# Gallus gallus EMC8 (MPN domain-containing protein)

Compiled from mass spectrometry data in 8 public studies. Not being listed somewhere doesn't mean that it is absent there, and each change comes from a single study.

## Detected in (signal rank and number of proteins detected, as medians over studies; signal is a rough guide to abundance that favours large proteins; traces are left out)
embryonic fibroblasts | #640 of 2300 (1 study)
chondrogenic micromass culture | #1800 of 5900 (1 study)
liver | #1700 of 5300 (1 study)
DT40 cells | #1700 of 5100 (2 studies, 1300 to 2100)
midbrain | #2000 of 5800 (1 study)
brain | #2800 of 6300 (1 study)

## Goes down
day 6 vs day 1 of chondrogenic culture [chondrogenic micromass cultures from chicken embryonic limb bud chondroprogenitor cells]: 2-fold (n=3)

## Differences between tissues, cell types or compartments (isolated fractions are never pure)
migrasomes (collagen) vs cell body [Gallus gallus embryo cells]: 4.1-fold higher (n=3)